# Rbm12, RNA-binding protein 12, Mus musculus [Q8R4X3]

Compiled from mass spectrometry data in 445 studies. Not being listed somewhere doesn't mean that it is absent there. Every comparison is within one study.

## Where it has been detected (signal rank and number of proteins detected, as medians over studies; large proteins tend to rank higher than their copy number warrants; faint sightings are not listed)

γδT17 cells — no. 340 of 6100 (1 study)
quadriceps muscle — no. 350 of 4000 (1 study)
B16-F10 cells — no. 810 of 7400 (1 study)
NSC-34 cells — no. 840 of 6300 (1 study)
anterior presomitic mesoderm — no. 920 of 7500 (1 study)
induced regulatory T cells — no. 660 of 3800 (1 study)
somites — no. 950 of 7500 (1 study)
activated CD4+ T cells — no. 770 of 4600 (2 studies, 730 to 810)
retinal progenitor cells — no. 820 of 4700 (1 study)
posterior presomitic mesoderm — no. 1100 of 7400 (1 study)
embryonic cerebral cortex — no. 980 of 6200 (2 studies, 910 to 1100)
forebrain excitatory neurons — no. 860 of 4700 (1 study)
lung adenocarcinoma cells — no. 980 of 5500 (1 study)
embryo head — no. 1200 of 7400 (1 study)
pluripotent stem cells — no. 1200 of 7000 (1 study)
spinal cord neural stem cells — no. 1100 of 5400 (1 study)
bone marrow pro/pre-B cells — no. 960 of 4200 (1 study)
thymus — no. 1300 of 7800 (3 studies, 690 to 1400)
T cells — no. 1200 of 6100 (3 studies, 1100 to 1800)
spleen B cells — no. 1200 of 5900 (2 studies)
spermatocytes — no. 1300 of 7000 (1 study)
inhibitory forebrain neurons — no. 970 of 3800 (1 study)
lymph node T cells — no. 1300 of 7000 (1 study)
naive CD4+ T cells — no. 960 of 3500 (4 studies, 780 to 1900)
cortical neurons — no. 1300 of 5800 (6 studies, 720 to 3200)
spermatogonia — no. 1300 of 5900 (2 studies, 1100 to 1600)
neural progenitor cells — no. 1200 of 4600 (2 studies, 1100 to 1300)
head — no. 1300 of 5800 (1 study)
glomeruli — no. 1700 of 9700 (1 study)
spinal cord stem cell cultures — no. 1200 of 4900 (1 study)
corpus callosum — no. 1200 of 4500 (1 study)
round spermatids — no. 1400 of 6100 (2 studies, 1100 to 1700)
neural retina — no. 1500 of 6200 (2 studies, 1300 to 1600)
forebrain — no. 1600 of 7600 (1 study)
B cells — no. 1500 of 6000 (3 studies, 1400 to 1500)
CD4+ T cells — no. 1600 of 6600 (8 studies, middle half 1500 to 1700)
neuroblastoma tumor — no. 1800 of 8200 (2 studies, 1500 to 2000)
neocortex — no. 1400 of 5100 (1 study)
activated splenocytes — no. 1400 of 5000 (1 study)
blastocyst — no. 1300 of 4400 (3 studies, 1300 to 2200)
skin fibroblasts — no. 1500 of 5400 (1 study)
activated B cells — no. 1800 of 7800 (2 studies, 1300 to 2300)
microglia — no. 1600 of 6300 (7 studies, 1200 to 4200)
B16 cells — no. 1500 of 5600 (1 study)
cytotoxic T cells — no. 1700 of 6600 (5 studies, 1500 to 2800)
Th2 cells — no. 1800 of 7200 (2 studies, 1700 to 1900)
ML-1 cells — no. 1800 of 7000 (1 study)
bone marrow — no. 1700 of 6200 (3 studies, 1500 to 2900)
N9 microglia — no. 1700 of 6300 (1 study)
marginal zone B cells — no. 1500 of 4900 (1 study)
splenic marginal zone B cells — no. 1500 of 4900 (1 study)
muscle stem cells — no. 1600 of 5900 (2 studies, 1100 to 2200)
Hoxb8 progenitor cells — no. 1500 of 4800 (1 study)
tail tendon — no. 1000 of 2300 (1 study)
hematopoietic progenitor cells — no. 1800 of 6600 (1 study)
cardiac outflow tract — no. 1700 of 6200 (1 study)
peritoneal mast cells — no. 1500 of 4700 (1 study)
NCU10K cells — no. 1400 of 3600 (1 study)
Ba/F3 cells — no. 1600 of 4900 (3 studies, 1400 to 1800)
CD8+ T cells — no. 1800 of 6600 (13 studies, middle half 1700 to 2100)
small cell lung cancer cells — no. 1700 of 5700 (1 study)
blood progenitor cells — no. 2100 of 8300 (1 study)
hypothalamus — no. 1900 of 6300 (5 studies, 1500 to 3900)
cancer-associated fibroblasts — no. 1700 of 5500 (1 study)
naive CD8+ T cells — no. 1600 of 4700 (2 studies, 1600 to 1700)
spleen — no. 2000 of 7000 (10 studies, middle half 1600 to 2200)
intestinal crypts — no. 1500 of 4100 (1 study)
intestinal epithelial cells — no. 2000 of 7300 (1 study)
cortical astrocytes — no. 1900 of 6500 (1 study)
AML12 cells — no. 1500 of 4100 (3 studies, 560 to 1600)
embryonic stem cells — no. 1700 of 5000 (23 studies, middle half 1500 to 2300)
lung tumor — no. 1700 of 5000 (2 studies, 1400 to 1900)
NIH-3T3 cells — no. 1800 of 5300 (6 studies, 1600 to 2800)
large intestine — no. 2100 of 7300 (1 study)
T-cell blasts — no. 1600 of 4100 (1 study)
MutuDC cells — no. 2000 of 6400 (1 study)
BMA3.1A7 cells — no. 1900 of 5500 (1 study)
blood basophils — no. 1500 of 3700 (1 study)
colon (Mus musculus with Citrobacter rodentium) — no. 1700 of 4700 (1 study)
LLC cells — no. 1900 of 5500 (1 study)
retina — no. 1700 of 4500 (9 studies, middle half 1500 to 2000)
colon epithelial cells — no. 2100 of 6800 (3 studies, 1300 to 2200)
embryonic fibroblasts — no. 2000 of 6400 (21 studies, middle half 1600 to 2400)
gastruloids — no. 1800 of 5000 (1 study)
ovary — no. 2100 of 6900 (2 studies, 2100 to 2200)
AML cells — no. 1900 of 5600 (1 study)
bEnd.3 cells — no. 1900 of 5300 (2 studies, 1800 to 2000)
cortical cultures (Mus musculus with Human alphaherpesvirus 1) — no. 1700 of 4100 (1 study)
cerebral cortex — no. 2100 of 6600 (9 studies, middle half 1800 to 3300)
iKras PDAC cells — no. 1900 of 5100 (1 study)
MH22a cells — no. 2100 of 6300 (1 study)
pancreatic islets — no. 2000 of 5900 (5 studies, 30 to 3100)
natural killer cells — no. 1800 of 4600 (2 studies, 1600 to 1900)
podocytes — no. 2000 of 5500 (2 studies, 1500 to 2400)
cortical neurons (Mus musculus with West Nile virus) — no. 1800 of 4800 (1 study)
bone marrow inflammatory monocytes — no. 2200 of 6700 (1 study)
intestine — no. 2300 of 7600 (3 studies, 1700 to 3800)
astrocytes — no. 2200 of 6800 (2 studies, 2000 to 2400)
Neuro-2a cells — no. 2300 of 7200 (2 studies, 2000 to 2500)
pre-B cells — no. 1500 of 3000 (2 studies, 1400 to 1500)
preCFU-E bone marrow progenitors — no. 1800 of 4400 (1 study)
immortalized macrophages — no. 1900 of 4900 (1 study)
preMegE bone marrow progenitors — no. 1800 of 4200 (1 study)
kidney glomerulus — no. 2500 of 8800 (1 study)
primary myoblasts — no. 1900 of 5000 (2 studies, 1400 to 2500)
jejunum — no. 2400 of 7600 (2 studies, 2300 to 2500)
paw skin — no. 2300 of 6900 (2 studies, 2200 to 2300)
MEF cells — no. 2000 of 5100 (1 study)
Pfa1 cells — no. 1800 of 4100 (1 study)
fibroblasts — no. 2200 of 6400 (2 studies, 2000 to 2400)
Th17 cells — no. 1900 of 4600 (2 studies, 1800 to 1900)
lung fibroblasts — no. 2300 of 7100 (1 study)
blood myeloid cells — no. 2200 of 6000 (1 study)
CGR8 cells — no. 2200 of 6000 (1 study)
leukemia stem cells — no. 2200 of 6100 (2 studies, 1900 to 2400)
CLU177 cells — no. 1800 of 4100 (1 study)
stomach — no. 2400 of 7700 (3 studies, 1900 to 2600)
late 2-cell embryo — no. 2000 of 5200 (2 studies, 1900 to 2100)
RAW264.7 cells — no. 2000 of 5100 (4 studies, 1600 to 2100)
immortalized bone marrow-derived macrophages — no. 1900 of 4400 (5 studies, 1800 to 2300)
MIN6 cells — no. 2100 of 5600 (2 studies, 2000 to 2300)
late 1-cell embryo — no. 2100 of 5200 (2 studies)
testis — no. 2300 of 6600 (6 studies, 780 to 3600)
peritoneal exudate cells — no. 2000 of 4700 (1 study)
GT1-7 cells — no. 1700 of 3700 (1 study)
embryo — no. 2100 of 5400 (2 studies, 1200 to 3000)
LM3 cells — no. 2200 of 5800 (1 study)
pancreatic cancer cells — no. 2400 of 7100 (1 study)
primary neurons — no. 2800 of 9200 (1 study)
J774A.1 cells — no. 2200 of 5900 (1 study)
cortical cultures — no. 1900 of 4200 (1 study)
neural stem cells — no. 1900 of 4000 (3 studies, 880 to 2100)
mammary tumor cells — no. 1500 of 2700 (1 study)
IMG microglial cells — no. 2600 of 7700 (2 studies, 2400 to 2700)
hippocampal neurons — no. 2500 of 7300 (2 studies, 2200 to 2900)
cortical GFP-negative cells — no. 1900 of 3900 (2 studies, 1500 to 2200)
BV-2 cells — no. 2300 of 6100 (4 studies, 1600 to 3200)
gonadal adipose tissue — no. 2400 of 6400 (1 study)
liver sinusoidal endothelial cells — no. 2400 of 6500 (1 study)
MII oocytes — no. 2200 of 5200 (2 studies, 2100 to 2300)
cortical thymic epithelial cells — no. 1700 of 2900 (1 study)
pancreatic epithelial cells — no. 2200 of 5400 (1 study)
bone marrow-derived macrophages — no. 2400 of 6300 (5 studies, 2100 to 3200)
lung — no. 2500 of 6600 (11 studies, middle half 1900 to 3000)
spleen T cells — no. 1800 of 3300 (1 study)
hepatoma cells — no. 2900 of 8600 (1 study)
kidney medullary cells — no. 2000 of 4200 (1 study)
preosteoclasts — no. 2300 of 5600 (1 study)
Hoxb8-derived neutrophils — no. 2000 of 3900 (1 study)
skeletal muscle — no. 2300 of 5100 (2 studies, 2100 to 2400)
tenocytes — no. 2500 of 6200 (1 study)
cerebellum — no. 2500 of 6000 (7 studies, 1700 to 3100)
cultured microglia — no. 2700 of 7000 (1 study)
intestinal organoids — no. 2400 of 5300 (2 studies, 2300 to 2400)
hippocampus — no. 2600 of 6500 (13 studies, middle half 2100 to 3000)
C2C12 cells — no. 2500 of 6100 (2 studies, 2400 to 2700)
dorsal root ganglion — no. 3100 of 8800 (2 studies, 2800 to 3300)
forearm bone — no. 2600 of 6400 (1 study)
gonadal white adipocytes — no. 2900 of 7600 (1 study)
femur — no. 2600 of 6200 (1 study)
forepaw — no. 2000 of 3500 (1 study)
muscle satellite cells — no. 1800 of 2700 (1 study)
bone marrow neutrophils — no. 2200 of 4000 (3 studies, 2100 to 2200)
dentate gyrus granule cell layer — no. 2100 of 3700 (1 study)
colon epithelium (Mus musculus with Citrobacter rodentium) — no. 2800 of 6300 (1 study)
alveolar type 2 cells — no. 2100 of 3700 (1 study)
MPC3 cells — no. 1800 of 2500 (1 study)
hepatocytes — no. 3000 of 7100 (2 studies, 1900 to 4000)
lineage-negative bone marrow cells — no. 2200 of 4000 (1 study)
heart — no. 2600 of 5400 (8 studies, middle half 2300 to 3200)
cortex — no. 2900 of 6700 (1 study)
glomerular endothelial cells — no. 2300 of 4000 (1 study)
C2C12 myotubes — no. 2600 of 5400 (2 studies, 2500 to 2700)
mIMCD-3 cells — no. 2500 of 5100 (2 studies, 2400 to 2600)
Hoxb8-derived macrophages — no. 2600 of 5100 (2 studies, 2300 to 2900)
epididymal white adipose tissue — no. 2800 of 5900 (2 studies, 2200 to 3400)
pericytes — no. 2600 of 5000 (1 study)
pelvis — no. 2900 of 6100 (1 study)
glomerulus — no. 2900 of 6200 (4 studies, 1400 to 4700)
peritoneal macrophages — no. 3100 of 6800 (1 study)
thoracic aorta — no. 3400 of 7900 (1 study)
liver endothelial cells — no. 2400 of 4100 (1 study)
brain — no. 3000 of 6000 (24 studies, middle half 2300 to 3500)
colon — no. 3500 of 8200 (4 studies, 2300 to 3600)
midbrain — no. 2800 of 5100 (1 study)
striatum — no. 3300 of 7200 (4 studies, 2800 to 3800)
synovial fluid cells — no. 2200 of 3100 (1 study)
E0771 cells — no. 3000 of 6000 (1 study)
small intestine — no. 3000 of 6000 (2 studies, 2000 to 4000)
lung neutrophils — no. 2500 of 4000 (2 studies, 2300 to 2700)
thalamus — no. 3700 of 8800 (1 study)
subcutaneous white adipose tissue — no. 3100 of 6100 (3 studies, 2300 to 3500)
mesangial cells — no. 2400 of 3500 (1 study)
Hepa 1-6 cells — no. 3100 of 6100 (2 studies, 2900 to 3400)
pancreatic cancer organoids — no. 2900 of 5100 (1 study)
reprogrammed hepatocytes — no. 2500 of 3800 (1 study)
back skin — no. 2400 of 3600 (1 study)
splenic red pulp macrophages — no. 3300 of 6400 (1 study)
sciatic nerve — no. 3400 of 6700 (4 studies, 690 to 4000)
kidney — no. 3300 of 6300 (14 studies, middle half 2700 to 3800)
Paneth cells — no. 2800 of 4600 (1 study)
Paneth cells (Mus musculus with Salmonella enterica) — no. 2800 of 4600 (1 study)
mini-oocytes — no. 3300 of 6000 (1 study)
liver — no. 3300 of 5900 (42 studies, middle half 2500 to 3600)
bone marrow monocytes — no. 2700 of 4100 (1 study)
primary hepatocytes — no. 3000 of 4900 (2 studies, 2900 to 3100)
dentate gyrus — no. 3000 of 4700 (1 study)
calvarial osteoblasts — no. 3000 of 4800 (1 study)
prefrontal cortex — no. 3400 of 5700 (2 studies, 3100 to 3600)
brain endothelial cells — no. 3600 of 6400 (2 studies, 3400 to 3800)
heart left ventricle — no. 3200 of 5000 (1 study)
mast cells — no. 3800 of 6600 (1 study)
kidney tubules — no. 3700 of 6100 (2 studies, 3700 to 3800)
brown adipose tissue — no. 3700 of 6000 (3 studies, 2800 to 5400)
visceral adipose tissue — no. 3900 of 6300 (2 studies, 2300 to 5500)
spinal cord macrophages — no. 4700 of 8400 (1 study)
pancreas — no. 4500 of 7400 (2 studies, 4200 to 4800)
diaphragm — no. 4100 of 6100 (1 study)
subcutaneous adipose tissue — no. 5500 of 8700 (1 study)

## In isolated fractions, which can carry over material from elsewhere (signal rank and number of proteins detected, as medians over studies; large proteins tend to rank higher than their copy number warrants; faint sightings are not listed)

early differentiated embryonic stem cells, chromatin — no. 570 of 4200 (1 study)
epiblast stem cells, chromatin — no. 610 of 4000 (1 study)
Engelbreth-Holm-Swarm sarcoma, extracellular matrix — no. 400 of 1600 (1 study)
embryonic stem cells, chromatin — no. 810 of 3500 (3 studies, 740 to 1300)
bone marrow, cytoplasm — no. 1400 of 7300 (1 study)
gonadal white adipocytes, culture medium — no. 1400 of 6900 (1 study)
bone marrow, membranes — no. 1600 of 8500 (1 study)
stem cells, chromatin — no. 1100 of 4300 (1 study)
C2C12 cells, cytoplasm — no. 1900 of 6900 (1 study)
brain microvessels, microvascular fragments — no. 2600 of 9100 (1 study)

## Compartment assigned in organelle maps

endoplasmic reticulum (UniProt gives nucleus) — cortical neurons

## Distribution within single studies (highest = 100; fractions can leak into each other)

thymus 100, spleen 35
blastocyst 100, 8-cell embryo 68, morula 65, 4-cell embryo 51, down to late 2-cell embryo 47
microglia 100, cultured microglia 32, BV-2 cells 23
paw skin 100, dorsal root ganglion 74, sciatic nerve 40, dorsal spinal cord 35
fractions of neural stem cells: cytosol 100, whole 98, nucleus 26
cerebellum 100, olfactory bulb 86, hippocampus 65, frontal cortex 59, down to striatum 50
fractions of 4T1 cells: large extracellular vesicles 100, small extracellular vesicles 63, 2800 g pellet 56, blebbisomes 47

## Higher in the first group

LPS (24 h) vs untreated, wild type, in bone marrow-derived macrophages from mice: 2.9× (n=3)
LPS (48 h) vs untreated, wild type, in bone marrow-derived macrophages from mice: 2.5× (n=3)
valinomycin with oleic acid vs valinomycin alone, in mouse NIH-3T3 fibroblasts: quantified only in Valinomycin + oleic acid (n=3)
postnatal day 5 vs day 2, in oocytes isolated from mouse ovaries: 1.6× (n=6)
cerulein-induced acute pancreatitis vs sham, in pancreas of mice: 1.5× (n=6)
spared nerve injury vs sham surgery, 14 days after, in sciatic nerve of 4-week-old male mice: 1.6× (n=6)

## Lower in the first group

LPS + IL-4 stimulation vs naive, in primary B cells from mouse lymph nodes, activated in culture: 1.6× (n=3)
4 weeks vs 1 week of age, in brain of C57BL/6J mice: 1.9× (n=9)
wild-type C. rodentium-attached cells (6 dpi) vs uninfected, in EpCAM+ colonic epithelial cells sorted from distal colon of C57BL/6 mice: 1.3× (n=3)
CRM12 C. rodentium-attached cells (6 dpi) vs uninfected, in EpCAM+ colonic epithelial cells sorted from distal colon of C57BL/6 mice: 1.5× (n=3)
CYLD-deficient vs wild-type, day 4 of reprogramming, in mouse embryonic fibroblasts and early iPSC colonies during reprogramming with Yamanaka factors: 1.6× (n=3)
4 weeks vs 1 week of age, in kidney of C57BL/6J mice: 2.1× (n=10)
osmotic stress (sucrose 450 mosm/L, 24 h) vs control medium, both mock transfected, in mouse embryonic fibroblast (MEF) cells: 2× (n=5)
osmotic stress (sucrose 450 mosm/L, 24 h) vs control medium, both Bpgm knockdown, in mouse embryonic fibroblast (MEF) cells: 1.8× (n=5)
tirapazamine-resistant subline (kept in 5 µM tirapazamine) vs parental line, in mouse MH22a hepatoma cells: 1.3× (n=3)
postnatal day 15 vs day 10, in oocytes isolated from mouse ovaries: 3.9× (n=6)
beta-cell Vps41 knockout vs floxed control, in pancreatic islets of female mice: 1.6× (n=3)

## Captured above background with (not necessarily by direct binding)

biotin-labelled p300 proximity pull-down vs no-biotin control, in streptavidin pull-downs from mouse gastruloids expressing a p300 proximity-labelling fusion: 2.3× (n=3)

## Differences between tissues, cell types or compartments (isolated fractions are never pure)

cerebellum vs frontal cortex, in Mus musculus: 1.5× higher (n=8)
GFP-positive interneurons vs GFP-negative cells, both sham, in Mus musculus: 1.7× higher (n=6)
dorsal spinal cord vs dorsal root ganglia, in Mus musculus: 2.1× lower (n=6)
kidney vs liver, ZT7, in Mus musculus nuclear extract: 1.6× higher (n=3)
kidney vs liver, ZT10, in Mus musculus nuclear extract: 1.6× lower (n=3)
nucleus vs whole cell input, in mouse neural stem cells: 3.7× lower (n=4)
nucleus vs cytosol, in mouse neural stem cells: 4× lower (n=4)
TIS vs parental cell lysate, in Mus musculus T-cell blasts: 30× lower (n=3)
TIS vs parental cell lysate, in Mus musculus T-cell blasts: 130× lower (n=3)
exosomes vs parental cell lysate, in Mus musculus T-cell blasts: 4.7× lower (n=3)

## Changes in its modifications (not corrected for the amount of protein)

S413 phosphorylation (Q8R4X3): JAK2 V617F vs wild-type JAK2, both untreated, in mouse Ba/F3 pro-B cells expressing JAK2: quantified only in WT untreated (n=4)
S424 phosphorylation (Q8R4X3): 9 µM SP600125 (24 h) vs vehicle, in immortalised PER2::LUC mouse embryonic fibroblasts: quantified only in SP600125 (n=4)